## Protein KRI1 homolog (KRI1), Homo sapiens (entries 1 to 204 of 614)

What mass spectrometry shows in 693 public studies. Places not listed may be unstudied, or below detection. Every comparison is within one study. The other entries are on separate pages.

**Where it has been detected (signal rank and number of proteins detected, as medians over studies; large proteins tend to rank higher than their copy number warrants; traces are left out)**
* NCI-H929 cells  #350 of 8500 (1 study)
* IMR-32 cells  #250 of 3200 (1 study)
* RC-K8 cells  #920 of 7800 (1 study)
* LNCaP AI cells  #900 of 6700 (1 study)
* JJN-3 cells  #1000 of 8400 (1 study)
* UT-7 cells  #940 of 5900 (1 study)
* LM2 cells  #1100 of 7400 (1 study)
* HEK293T cells (Homo sapiens with Human immunodeficiency virus 2)  #410 of 890 (1 study)
* SF188 cells  #740 of 2800 (1 study)
* 293T cells (Homo sapiens with Severe acute respiratory syndrome coronavirus 2)  #1300 of 7600 (1 study)
* HEL92.1.7 cells  #1100 of 5800 (1 study)
* soleus muscle  #1200 of 5800 (1 study)
* KYSE-270 cells  #1400 of 8300 (1 study)
* Flp-In 293 cells  #1400 of 7700 (1 study)
* HEK293T cells (Homo sapiens with Human immunodeficiency virus 1)  #470 of 800 (1 study)
* low-grade serous ovarian cancer cells  #980 of 3400 (1 study)
* OVSAHO cells  #1200 of 5000 (1 study)
* SEM cells  #1500 of 8100 (1 study)
* giant cell tumor of bone cells  #1400 of 7000 (1 study)
* VCaP cells  #1400 of 7100 (1 study)
* HFFF-TERT fibroblasts (Homo sapiens with Human betaherpesvirus 5)  #1600 of 7800 (1 study)
* NALM-6 cells  #1700 of 8100 (1 study)
* N/TERT-1 keratinocytes  #1600 of 6900 (1 study)
* NB4 cells  #1400 of 4900 (2 studies, 1100 to 1700)
* epithelial cells  #1000 of 2900 (1 study)
* osteosarcoma cells  #1700 of 7100 (1 study)
* HPB-ALL cells  #1100 of 3200 (1 study)
* MD55A3 cells  #1800 of 7700 (1 study)
* HEL cells  #1500 of 5500 (1 study)
* DAOY cells  #1700 of 7000 (1 study)
* 451Lu cells  #1300 of 4000 (1 study)
* OVCAR-8 cells  #1700 of 6300 (2 studies, 1100 to 2200)
* pericytes (Homo sapiens with Severe acute respiratory syndrome coronavirus 2)  #1700 of 6500 (1 study)
* pericytes (Homo sapiens with Human immunodeficiency virus 1 with Severe acute respiratory syndrome coronavirus 2)  #1700 of 6500 (1 study)
* Ishikawa cells  #1800 of 6800 (1 study)
* HEK293 Flp-In cells  #2000 of 8400 (1 study)
* OCI-AML2 cells  #1600 of 5200 (2 studies, 1400 to 1800)
* THP-1 macrophages (Homo sapiens with Vaccinia virus)  #1900 of 7200 (1 study)
* HMC3 cells  #2000 of 8100 (2 studies, 1700 to 2200)
* KM12 cells  #1600 of 5500 (2 studies, 1200 to 2100)
* T-REx-293 cells  #1900 of 7100 (2 studies, 1700 to 2100)
* KG-1a cells  #1700 of 6000 (1 study)
* OCI-Ly1 cells  #2000 of 7900 (1 study)
* RS4;11 cells  #1700 of 5800 (1 study)
* A549-ACE2 cells (Homo sapiens with Severe acute respiratory syndrome coronavirus 2)  #1700 of 5700 (2 studies, 1600 to 1800)
* BT-20 cells  #2000 of 8100 (1 study)
* 293T cells  #1700 of 5400 (2 studies, 1300 to 2000)
* OMM2.3 cells  #1300 of 3300 (1 study)
* Ewing sarcoma xenograft tumors (Homo sapiens with Mus musculus)  #1700 of 5600 (1 study)
* MelJuSo cells  #1700 of 5000 (2 studies, 1500 to 1800)
* SET-2 cells  #1800 of 5900 (1 study)
* T24 cells  #1800 of 5700 (3 studies, 1100 to 4100)
* imBMEP-A cells  #1400 of 3500 (1 study)
* LOUCY cells  #1400 of 3600 (1 study)
* A549-ACE2 cells  #1800 of 5700 (2 studies, 1700 to 1900)
* Patu-T cells  #1200 of 2800 (1 study)
* WM239A cells  #2000 of 7200 (1 study)
* A375 cells  #1900 of 6000 (13 studies, middle half 1300 to 2000)
* PC-3 and PC-3M cells  #1200 of 2600 (1 study)
* QBI-293 cells  #2000 of 7000 (1 study)
* lymphoma cell lines  #2300 of 9100 (1 study)
* SK-MEL-28 cells  #2000 of 7000 (2 studies)
* 1BR3-hTERT cells  #2100 of 7400 (1 study)
* LP-1 cells  #2200 of 8100 (1 study)
* AMO-1 cells  #1500 of 3900 (2 studies, 1400 to 1700)
* SNU-C5 cells (Homo sapiens with Escherichia coli)  #2300 of 9100 (1 study)
* cancer cell lines  #2100 of 6900 (2 studies, 1600 to 2500)
* OCI-AML5 cells  #1900 of 5900 (1 study)
* JeKo-1 cells  #1900 of 5500 (1 study)
* CD4+ T cells  #2200 of 7700 (2 studies, 1800 to 2700)
* 1411H cells  #1100 of 2100 (1 study)
* PC-3 cells  #2100 of 6900 (5 studies, 1700 to 2700)
* HEK293 cells  #2000 of 6500 (38 studies, middle half 1700 to 2300)
* CCRF-CEM cells  #1500 of 3600 (1 study)
* IGROV1 cells  #1800 of 5200 (1 study)
* EOL-1 cells  #1900 of 5900 (1 study)
* HEK293T cells  #1900 of 5500 (39 studies, middle half 1400 to 2600)
* P12-ICHIKAWA cells  #1500 of 3300 (1 study)
* gastric cancer cell lines  #2200 of 7500 (1 study)
* skeletal muscle fibers  #1500 of 3200 (1 study)
* SNU-C5 cells  #2300 of 8000 (1 study)
* KM12L4a cells  #1900 of 5600 (1 study)
* tumor pericytes  #1900 of 5600 (1 study)
* A549-hACE2 cells (Homo sapiens with Severe acute respiratory syndrome coronavirus 2)  #2100 of 6700 (1 study)
* SW1990 cells  #2200 of 7000 (1 study)
* thymus  #1400 of 3100 (1 study)
* MOLM-13 cells  #2000 of 5800 (3 studies, 1800 to 4200)
* skin fibroblasts  #2100 of 6500 (2 studies, 1900 to 2400)
* PEO1 cells  #2100 of 6300 (1 study)
* TIG-3 cells  #2100 of 6700 (1 study)
* naive pluripotent stem cells  #1700 of 4300 (1 study)
* valve interstitial cells  #2300 of 7600 (1 study)
* HCT116 cells  #2000 of 5600 (28 studies, middle half 1500 to 2500)
* Hs 578T cells  #2000 of 5600 (2 studies, 1400 to 2600)
* KMS-34 cells  #1800 of 4700 (1 study)
* peripheral blood AML blasts  #2000 of 5500 (1 study)
* proximal tubular epithelial cells  #2100 of 6400 (1 study)
* HT-1080 cells  #2200 of 6600 (4 studies, 2000 to 3300)
* fibroblasts (Homo sapiens with Murine respirovirus)  #2300 of 7300 (1 study)
* RD cells (Homo sapiens with Enterovirus A71)  #1400 of 2600 (1 study)
* A549-hACE2 cells  #2200 of 6700 (1 study)
* ME-1 cells  #2100 of 5800 (1 study)
* PLB-985 cells  #2100 of 5900 (1 study)
* CD34+ hematopoietic stem/progenitor cells  #2300 of 7000 (1 study)
* RKO cells  #2000 of 5200 (5 studies, 1300 to 2000)
* KBM-7 cells  #2400 of 7500 (1 study)
* PL-21 cells  #2100 of 5700 (1 study)
* Mono-Mac-6 cells  #2100 of 6000 (1 study)
* SK-MEL-2 cells  #2200 of 6600 (1 study)
* A375R cells  #2100 of 5600 (1 study)
* iPSC-derived cardiomyocytes  #2600 of 8600 (2 studies, 1300 to 3800)
* OPM-2 cells  #2500 of 8100 (1 study)
* SUP-T1 cells  #1500 of 3100 (1 study)
* NCI-H1568 cells  #2400 of 7200 (1 study)
* THP-1 cells  #2100 of 5900 (12 studies, middle half 2100 to 2500)
* MDA-MB-231 cells  #1900 of 4700 (31 studies, middle half 1500 to 2300)
* SK-MEL-147 cells  #2500 of 8000 (1 study)
* HFFF2 cells (Homo sapiens with Human betaherpesvirus 5)  #2300 of 6800 (1 study)
* MDA-MB-468 cells  #2100 of 5600 (5 studies, 1200 to 3400)
* GP2d cells  #2300 of 6200 (1 study)
* Huh7 cells (Homo sapiens with MERS coronavirus)  #2400 of 6900 (1 study)
* bone marrow mesenchymal stem cells  #2400 of 7100 (1 study)
* cultured breast cell line  #2400 of 6900 (1 study)
* AsPC-1 cells  #2400 of 6700 (1 study)
* Jurkat cells  #2300 of 6500 (13 studies, middle half 2000 to 3300)
* MEL202 R625G-DEG cells  #2600 of 7900 (1 study)
* PEER cells  #1700 of 3400 (1 study)
* BeWo b30 cells  #1900 of 4000 (1 study)
* pericytes  #2400 of 6500 (1 study)
* 1321N1 cells  #3000 of 11000 (1 study)
* ALL-SIL cells  #1700 of 3300 (1 study)
* SD-1 cells  #2200 of 5700 (1 study)
* MOLT-4 cells  #2200 of 5600 (2 studies)
* mesenchymal stem cells  #2500 of 6900 (2 studies, 2300 to 2700)
* hematopoietic stem cells  #1700 of 3500 (1 study)
* Merkel cell carcinoma xenograft tumor (Homo sapiens with Mus musculus)  #3100 of 11000 (1 study)
* SK-N-BE(2) cells (Homo sapiens with Human alphaherpesvirus 3)  #2200 of 5600 (1 study)
* CHME3 cells  #1800 of 3800 (1 study)
* HAP1 cells  #2500 of 7100 (10 studies, middle half 2100 to 3000)
* VL-17A cells  #2300 of 6100 (1 study)
* ML-2 cells  #2300 of 5800 (1 study)
* H1688 cells  #1400 of 2200 (1 study)
* bone marrow plasma cells  #2300 of 5900 (1 study)
* SKM-1 cells  #2300 of 6000 (1 study)
* Huh7 cells (Homo sapiens with Severe acute respiratory syndrome coronavirus 2)  #2300 of 5900 (2 studies, 1700 to 2900)
* PANC-1 cells  #2600 of 7200 (4 studies, 2200 to 2900)
* CD3+ T cells  #1700 of 3100 (1 study)
* embryoid bodies  #2600 of 7200 (1 study)
* NCI-H1975 cells  #2300 of 5500 (2 studies, 2000 to 2500)
* TT cells  #2700 of 8100 (1 study)
* HL-60 cells  #2300 of 5500 (4 studies, 1100 to 2600)
* OV231 cells  #2600 of 7200 (1 study)
* THP-1 macrophages  #2200 of 5200 (6 studies, 1700 to 3700)
* memory T cells  #2300 of 5500 (1 study)
* conventional CD4+ T cells  #1700 of 3000 (1 study)
* MIA PaCa-2 cells  #2400 of 6100 (8 studies, middle half 1900 to 2800)
* MM6 cells  #2400 of 5900 (1 study)
* mobilized peripheral blood CD34+ cells  #2900 of 8300 (1 study)
* pancreatic cancer cell lines  #1900 of 3500 (1 study)
* CD8+ CAR-T cells  #2500 of 6400 (1 study)
* A549 cells (Homo sapiens with Human adenovirus C serotype 5)  #2400 of 5600 (1 study)
* Huh7 cells (Homo sapiens with SARS coronavirus)  #2600 of 6500 (1 study)
* embryonic stem cells  #2700 of 7200 (5 studies, 1800 to 4700)
* naive T cells  #2400 of 5400 (1 study)
* MEG-01 cells  #2700 of 7300 (2 studies, 2600 to 2900)
* SeAx cells  #1900 of 3500 (1 study)
* SK-N-BE(2) cells  #2600 of 6600 (2 studies, 2000 to 3200)
* SCC13 cells  #2100 of 4400 (1 study)
* prostate cancer cells  #2900 of 8400 (2 studies, 2700 to 3200)
* HCCLM3 cells  #2500 of 5800 (1 study)
* AML cells  #2400 of 5700 (1 study)
* KG-1 cells  #2500 of 6000 (1 study)
* trophectoderm-like cells  #3000 of 8600 (1 study)
* LPS141 cells  #2600 of 6600 (1 study)
* HUVEC-CS cells  #2500 of 5900 (1 study)
* BxPC-3 cells  #1900 of 3400 (2 studies)
* SaOS-2 cells  #2400 of 5400 (2 studies, 1700 to 3000)
* endometrium  #2000 of 4000 (1 study)
* NB1 cells  #3000 of 8300 (2 studies, 1800 to 4200)
* ARPE-19 cells  #3000 of 8300 (1 study)
* H460 cells  #1800 of 3000 (1 study)
* HPAC cells  #2600 of 6100 (1 study)
* colon cancer cells  #2600 of 6100 (1 study)
* Huh7 xenograft tumor (Homo sapiens with Mus musculus)  #2200 of 4400 (1 study)
* A549 cells (Homo sapiens with Severe acute respiratory syndrome coronavirus 2)  #2600 of 6000 (2 studies, 2200 to 3000)
* fibroblasts  #2800 of 7000 (4 studies, 2300 to 3600)
* glioblastoma cells  #3100 of 8700 (2 studies, 1300 to 4900)
* HSB-2 cells  #1900 of 3300 (1 study)
* A2780 cells  #2900 of 7300 (3 studies, 2300 to 3300)
* MOLT-16 cells  #1900 of 3400 (1 study)
* T cells  #2300 of 4600 (4 studies, 1600 to 3400)
* EA.hy926 cells  #3000 of 7900 (2 studies, 2800 to 3100)
* KCNR cells  #3100 of 8700 (1 study)
* cultured cancer cells  #3100 of 8300 (1 study)
* iPSC-derived retinal pigment epithelium  #2900 of 7600 (1 study)
* NCI-H2030 cells  #2500 of 5600 (2 studies, 2400 to 2700)
* cancer-associated fibroblasts  #2700 of 6400 (1 study)
* MV4-11 cells  #2800 of 6700 (5 studies, 1600 to 4300)
* vertebra bone marrow  #2500 of 5400 (1 study)
* K029A cells  #2800 of 6600 (1 study)
* U937 cells  #2500 of 5400 (6 studies, 820 to 3900)
* T-ALL cells  #2900 of 7500 (1 study)
* Kasumi-1 cells  #2300 of 4500 (3 studies, 2000 to 2600)
* peripheral blood mononuclear cells  #2700 of 6300 (3 studies, 1600 to 4400)